LCCL domain-containing protein (PF3D7_1451600) in Plasmodium falciparum

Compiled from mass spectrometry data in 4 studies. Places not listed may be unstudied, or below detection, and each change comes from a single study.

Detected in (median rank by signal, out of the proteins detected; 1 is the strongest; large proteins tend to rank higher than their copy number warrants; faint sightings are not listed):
- stage V gametocytes  #81 of 2300 (1 study)
- cultured cells  #780 of 4100 (1 study)
- gametocytes  #3000 of 4700 (1 study)

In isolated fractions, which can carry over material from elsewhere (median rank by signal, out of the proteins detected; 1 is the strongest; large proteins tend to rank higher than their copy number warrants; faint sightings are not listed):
- gametocytes, 45-60% sucrose fraction  #19 of 1700 (1 study)
- gametocytes, 35-45% sucrose fraction  #31 of 1700 (1 study)
- gametocytes, 25-35% sucrose fraction  #110 of 1600 (1 study)

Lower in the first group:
- GID1 knockout vs wild type — Plasmodium falciparum parasites in cultured human red blood cells, whole cell lysate — 2-fold (n=5)
- GID2 knockout vs wild type — Plasmodium falciparum parasites in cultured human red blood cells, whole cell lysate — 3-fold (n=5)
- GD1 knockout vs wild type, day 3 — Plasmodium falciparum gametocytes in cultured human red blood cells — 4-fold (n=5)
- GD1 knockout vs wild type, day 5 — Plasmodium falciparum gametocytes in cultured human red blood cells — 6.1-fold (n=5)

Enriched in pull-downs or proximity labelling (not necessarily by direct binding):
- Pfs230-FLAG pull-down vs wild-type (untagged) pull-down — anti-FLAG pull-downs from stage V gametocytes of Plasmodium falciparum NF54/iGP2 — 3.3-fold (n=3)